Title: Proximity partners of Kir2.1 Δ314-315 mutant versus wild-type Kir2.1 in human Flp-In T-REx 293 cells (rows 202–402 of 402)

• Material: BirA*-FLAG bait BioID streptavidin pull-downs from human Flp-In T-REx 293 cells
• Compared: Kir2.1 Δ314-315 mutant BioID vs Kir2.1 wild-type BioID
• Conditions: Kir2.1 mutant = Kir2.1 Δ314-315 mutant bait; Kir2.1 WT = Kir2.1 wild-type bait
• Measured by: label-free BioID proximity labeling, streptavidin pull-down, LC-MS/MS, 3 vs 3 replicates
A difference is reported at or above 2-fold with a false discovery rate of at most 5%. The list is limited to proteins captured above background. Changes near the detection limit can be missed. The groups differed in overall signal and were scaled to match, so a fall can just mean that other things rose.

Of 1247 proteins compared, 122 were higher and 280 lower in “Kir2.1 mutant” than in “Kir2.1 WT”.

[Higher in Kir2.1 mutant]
Solute carrier family 12 member 6 (SLC12A6): 2.6-fold; Solute carrier family 35 member E1 (SLC35E1): 2.6-fold; Emerin (EMD): 2.5-fold; Hepatocyte growth factor-regulated tyrosine kinase substrate (HGS): 2.5-fold; Protein LYRIC (MTDH): 2.5-fold; Golgin subfamily A member 5 (GOLGA5): 2.5-fold; Ubiquitin-conjugating enzyme E2 J1 (UBE2J1): 2.5-fold; Copper-transporting ATPase 2 (ATP7B): 2.5-fold; ER membrane protein complex subunit 8 (EMC8): 2.5-fold; Zinc finger protein-like 1 (ZFPL1): 2.4-fold; Fatty acid CoA ligase Acsl3 (ACSL3): 2.4-fold; Signal recognition particle receptor subunit beta (SRPRB): 2.4-fold; Protein RER1 (RER1): 2.4-fold; Vesicle-associated membrane protein 4 (VAMP4): 2.4-fold; Golgi SNAP receptor complex member 1 (GOSR1): 2.4-fold; Syntaxin-10 (STX10): 2.4-fold; Transforming acidic coiled-coil-containing protein 1 (TACC1): 2.3-fold; Epsin-2 (EPN2): 2.3-fold; Syntaxin-5 (STX5): 2.3-fold; Cytoskeleton-associated protein 4 (CKAP4): 2.3-fold; ER membrane protein complex subunit 2 (EMC2): 2.3-fold; Calcium-transporting ATPase type 2C member 1 (ATP2C1): 2.2-fold; Vacuolar protein sorting-associated protein 45 (VPS45): 2.2-fold; Testis-expressed protein 264 (TEX264): 2.2-fold; Ankyrin repeat and LEM domain-containing protein 2 (ANKLE2): 2.2-fold; Protein SEC13 homolog (SEC13): 2.2-fold; Rho GTPase-activating protein 1 (ARHGAP1): 2.2-fold; Fibronectin type-III domain-containing protein 3A (FNDC3A): 2.1-fold.
Zinc transporter 6 (SLC30A6): 2.1-fold; Phosphatidylinositol-3,5-bisphosphate 3-phosphatase MTMR6 (MTMR6): 2.1-fold; PAT complex subunit CCDC47 (CCDC47): 2-fold; Vesicle-trafficking protein SEC22b (SEC22B): 2-fold; Golgi-associated PDZ and coiled-coil motif-containing protein (GOPC): 2-fold.

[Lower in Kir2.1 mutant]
Basigin (BSG): 4.6-fold; Protein 4.1 (EPB41): 4.6-fold; Phospholipid phosphatase 3 (PLPP3): 4.6-fold; Protein EFR3 homolog B (EFR3B): 4.5-fold; Zinc transporter ZIP6 (SLC39A6): 4.5-fold; Cationic amino acid transporter 2 (SLC7A2): 4.4-fold; Plasma membrane calcium-transporting ATPase 1 (ATP2B1): 4.4-fold; Septin-9 (SEPTIN9): 4.3-fold; MAP/microtubule affinity-regulating kinase 3 (MARK3): 4.3-fold; Neurogenic locus notch homolog protein 2 (NOTCH2): 4.3-fold; Netrin receptor UNC5C (UNC5C): 4.3-fold; Band 4.1-like protein 3 (EPB41L3): 4.2-fold; Metal cation symporter ZIP14 (SLC39A14): 4.2-fold; Ephrin type-B receptor 4 (EPHB4): 4.2-fold; Serine/threonine-protein kinase MARK2 (MARK2): 4.2-fold; RELT-like protein 1 (RELL1): 4.2-fold; MARCKS-related protein (MARCKSL1): 4.1-fold; Myelin protein zero-like protein 1 (MPZL1): 4.1-fold; Ephrin type-A receptor 2 (EPHA2): 4-fold; Partitioning defective 3 homolog (PARD3): 4-fold; Fibroblast growth factor receptor substrate 2 (FRS2): 3.9-fold; Ephrin type-A receptor 7 (EPHA7): 3.9-fold; cAMP-dependent protein kinase type II-alpha regulatory subunit (PRKAR2A): 3.9-fold; Fermitin family homolog 2 (FERMT2): 3.8-fold; Netrin receptor UNC5B (UNC5B): 3.8-fold; Thrombospondin type-1 domain-containing protein 1 (THSD1): 3.8-fold; G protein-regulated inducer of neurite outgrowth 3 (GPRIN3): 3.8-fold; Roundabout homolog 1 (ROBO1): 3.8-fold; Serine/threonine-protein kinase PAK 4 (PAK4): 3.7-fold; Voltage-dependent calcium channel beta subunit-associated regulatory protein (CBARP): 3.7-fold.
Plasma membrane calcium-transporting ATPase 4 (ATP2B4): 3.7-fold; Solute carrier organic anion transporter family member 4A1 (SLCO4A1): 3.7-fold; USP6 N-terminal-like protein (USP6NL): 3.6-fold; Desmoglein-2 (DSG2): 3.6-fold; A-kinase anchor protein 12 (AKAP12): 3.6-fold; Inactive tyrosine-protein kinase 7 (PTK7): 3.6-fold; HLA class I histocompatibility antigen, A alpha chain (HLA-A): 3.6-fold; Transmembrane protein 51 (TMEM51): 3.5-fold; Plexin-B2 (PLXNB2): 3.5-fold; Phosphatase and actin regulator 4 (PHACTR4): 3.5-fold; Sodium/potassium-transporting ATPase subunit alpha-1 (ATP1A1): 3.5-fold; Ras-related protein Rap-1b (RAP1B): 3.4-fold; Junction plakoglobin (JUP): 3.4-fold; Occludin (OCLN): 3.4-fold; Sodium-coupled neutral amino acid symporter 2 (SLC38A2): 3.4-fold; Inward rectifier potassium channel 2 (KCNJ2): 3.3-fold; Septin-2 (SEPTIN2): 3.3-fold; Casein kinase I isoform alpha (CSNK1A1): 3.3-fold; Ras-related protein Rab-23 (RAB23): 3.2-fold; BAR/IMD domain-containing adapter protein 2-like 1 (BAIAP2L1): 3.2-fold; ELMO domain-containing protein 3 (ELMOD3): 3.2-fold; High affinity cationic amino acid transporter 1 (SLC7A1): 3.2-fold; Phosphatidylinositol 4-phosphate 5-kinase type-1 alpha (PIP5K1A): 3.2-fold; Organic cation/carnitine transporter 2 (SLC22A5): 3.1-fold; Unconventional myosin-Ib (MYO1B): 3-fold; Pleckstrin homology domain-containing family A member 1 (PLEKHA1): 3-fold; Integrin beta-1 (ITGB1): 3-fold; Sodium bicarbonate cotransporter 3 (SLC4A7): 3-fold; Vang-like protein 1 (VANGL1): 3-fold; Protein FAM171A1 (FAM171A1): 3-fold.
C2 calcium-dependent domain-containing protein 4C (C2CD4C): 2.9-fold; Junctional adhesion molecule C (JAM3): 2.9-fold; 2',3'-cyclic-nucleotide 3'-phosphodiesterase (CNP): 2.9-fold; Inactive tyrosine-protein kinase transmembrane receptor ROR1 (ROR1): 2.9-fold; Cell surface hyaluronidase CEMIP2 (CEMIP2): 2.9-fold; Protein FAM171B (FAM171B): 2.9-fold; Scavenger receptor class B member 1 (SCARB1): 2.9-fold; Cell division cycle-associated protein 3 (CDCA3): 2.8-fold; GRB2-associated-binding protein 1 (GAB1): 2.8-fold; Rho GTPase-activating protein 21 (ARHGAP21): 2.8-fold; Vang-like protein 2 (VANGL2): 2.8-fold; Monocarboxylate transporter 1 (SLC16A1): 2.8-fold; Protein shisa-2 homolog (SHISA2): 2.8-fold; Propionyl-CoA carboxylase alpha chain, mitochondrial (PCCA): 2.8-fold; Immunoglobulin-like domain-containing receptor 2 (ILDR2): 2.7-fold; Desmocollin-2 (DSC2): 2.7-fold; Propionyl-CoA carboxylase beta chain, mitochondrial (PCCB): 2.7-fold; Brain acid soluble protein 1 (BASP1): 2.7-fold; Pituitary tumor-transforming gene 1 protein-interacting protein (PTTG1IP): 2.6-fold; Reduced folate transporter (SLC19A1): 2.6-fold; S-adenosylhomocysteine hydrolase-like protein 1 (AHCYL1): 2.5-fold; Acetyl-CoA carboxylase 1 (ACACA): 2.5-fold; PDZ domain-containing protein 11 (PDZD11): 2.5-fold; Syntaxin-3 (STX3): 2.5-fold; Plakophilin-4 (PKP4): 2.5-fold; Epidermal growth factor receptor (EGFR): 2.4-fold; MICOS complex subunit MIC19 (CHCHD3): 2.4-fold; tRNA (34-2'-O)-methyltransferase regulator WDR6 (WDR6): 2.4-fold; Delta(3,5)-Delta(2,4)-dienoyl-CoA isomerase, mitochondrial (ECH1): 2.4-fold; Coiled-coil domain-containing protein 8 (CCDC8): 2.4-fold.
Ribosome biogenesis protein NSA2 homolog (NSA2): 2.3-fold; SH2 domain-containing adapter protein B (SHB): 2.3-fold; Phosphatidylinositol 3-kinase regulatory subunit gamma (PIK3R3): 2.3-fold; Small ribosomal subunit protein uS12 (RPS23): 2.3-fold; CDP-diacylglycerol--inositol 3-phosphatidyltransferase (CDIPT): 2.3-fold; Methylcrotonoyl-CoA carboxylase beta chain, mitochondrial (MCCC2): 2.3-fold; Methylcrotonoyl-CoA carboxylase subunit alpha, mitochondrial (MCCC1): 2.2-fold; Solute carrier family 2, facilitated glucose transporter member 1 (SLC2A1): 2.2-fold; Solute carrier family 12 member 7 (SLC12A7): 2.2-fold; ADP-ribosylation factor 6 (ARF6): 2.2-fold; Small ribosomal subunit protein uS4 (RPS9): 2.2-fold; Numb-like protein (NUMBL): 2.2-fold; Insulin receptor substrate 4 (IRS4): 2.1-fold; Sodium-coupled neutral amino acid symporter 1 (SLC38A1): 2.1-fold; ADP-ribosylation factor-like protein 13B (ARL13B): 2.1-fold; Large ribosomal subunit protein uL15 (RPL27A): 2.1-fold; ADP-ribosylation factor-like protein 3 (ARL3): 2-fold; Metal transporter CNNM3 (CNNM3): 2-fold; PDZ domain-containing protein GIPC1 (GIPC1): 2-fold.

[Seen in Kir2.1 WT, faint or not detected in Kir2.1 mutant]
Cell adhesion molecule 1 (CADM1): 3/3 replicates; Phospholipid scramblase 1 (PLSCR1): 3/3 replicates; Protein PALS2 (PALS2): 3/3 replicates; Neutral amino acid transporter A (SLC1A4): 3/3 replicates; LLGL scribble cell polarity complex component 2 (LLGL2): 3/3 replicates; Inactive rhomboid protein 2 (RHBDF2): 3/3 replicates; Beta-adducin (ADD2): 3/3 replicates; Misshapen-like kinase 1 (MINK1): 3/3 replicates; Adenylate cyclase type 6 (ADCY6): 3/3 replicates; Protein lin-7 homolog A (LIN7A): 3/3 replicates; Beta-1-syntrophin (SNTB1): 3/3 replicates; Liprin-alpha-1 (PPFIA1): 3/3 replicates; Alpha-catulin (CTNNAL1): 3/3 replicates; F-actin-uncapping protein LRRC16A (CARMIL1): 3/3 replicates; Neurogenic locus notch homolog protein 1 (NOTCH1): 3/3 replicates; Pleckstrin homology-like domain family B member 2 (PHLDB2): 3/3 replicates.
Rapamycin-insensitive companion of mTOR (RICTOR): 3/3 replicates; Ephrin type-B receptor 1 (EPHB1): 3/3 replicates; CD44 antigen (CD44): 3/3 replicates; Palmitoyltransferase ZDHHC14 (ZDHHC14): 3/3 replicates; Ankyrin repeat domain-containing protein 50 (ANKRD50): 3/3 replicates; Amphoterin-induced protein 2 (AMIGO2): 3/3 replicates; PALM2-AKAP2 fusion protein (PALM2AKAP2): 3/3 replicates; Tyrosine-protein phosphatase non-receptor type 3 (PTPN3): 3/3 replicates; Serine/threonine-protein kinase MARK1 (MARK1): 3/3 replicates; Target of rapamycin complex 2 subunit MAPKAP1 (MAPKAP1): 3/3 replicates; Kinesin-like protein KIF26A (KIF26A): 3/3 replicates; Disks large-associated protein 3 (DLGAP3): 3/3 replicates; Inward rectifier potassium channel 18 (KCNJ18): 3/3 replicates; Thiamine transporter 1 (SLC19A2): 3/3 replicates; Phospholipid scramblase 3 (PLSCR3): 3/3 replicates; Protocadherin-9 (PCDH9): 3/3 replicates.
Receptor-type tyrosine-protein phosphatase gamma (PTPRG): 3/3 replicates; Inhibitory synaptic factor 1 (INSYN1): 3/3 replicates; Ephrin type-B receptor 2 (EPHB2): 3/3 replicates; Ras-related C3 botulinum toxin substrate 1 (RAC1): 3/3 replicates; Syntaxin-binding protein 6 (STXBP6): 3/3 replicates; Cyclin-dependent kinase 16 (CDK16): 3/3 replicates; Catenin beta-1 (CTNNB1): 3/3 replicates; Disks large homolog 5 (DLG5): 3/3 replicates; Cyclin-dependent kinase-like 5 (CDKL5): 3/3 replicates; NHS-like protein 3 (NHSL3): 3/3 replicates; TBC1 domain family member 10A (TBC1D10A): 3/3 replicates; Myotubularin-related protein 5 (SBF1): 3/3 replicates; 1-phosphatidylinositol 4,5-bisphosphate phosphodiesterase eta-1 (PLCH1): 3/3 replicates; Ubiquitin carboxyl-terminal hydrolase 31 (USP31): 3/3 replicates; Neuroplastin (NPTN): 3/3 replicates; Embigin (EMB): 3/3 replicates.
Cadherin EGF LAG seven-pass G-type receptor 2 (CELSR2): 3/3 replicates; Cytospin-B (SPECC1): 3/3 replicates; Nischarin (NISCH): 3/3 replicates; Electroneutral sodium bicarbonate exchanger 1 (SLC4A8): 3/3 replicates; Leucine-rich repeat transmembrane neuronal protein 4 (LRRTM4): 3/3 replicates; Band 4.1-like protein 4A (EPB41L4A): 3/3 replicates; Adhesion G protein-coupled receptor B1 (ADGRB1): 3/3 replicates; Cerebral cavernous malformations 2 protein (CCM2): 3/3 replicates; Scavenger receptor class F member 2 (SCARF2): 3/3 replicates; Anthrax toxin receptor 2 (ANTXR2): 3/3 replicates; Serine/threonine-protein kinase 10 (STK10): 3/3 replicates.